Title: Mediator of RNA polymerase II transcription subunit 29 (med29), Xenopus laevis

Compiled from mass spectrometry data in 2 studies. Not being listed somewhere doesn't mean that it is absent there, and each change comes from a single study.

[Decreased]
  Polk depletion vs mock depletion, on UV-C treated sperm chromatin, in chromatin-bound proteins from sperm chromatin incubated in Xenopus laevis egg extract: 3.6x (n=4)

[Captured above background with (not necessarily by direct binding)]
  SCAI-N antibody pull-down vs control IgG, in antibody pull-downs from Xenopus laevis egg extract: 2.6x (n=4)
  SCAI-C antibody pull-down vs control IgG, in antibody pull-downs from Xenopus laevis egg extract: 14x (n=4)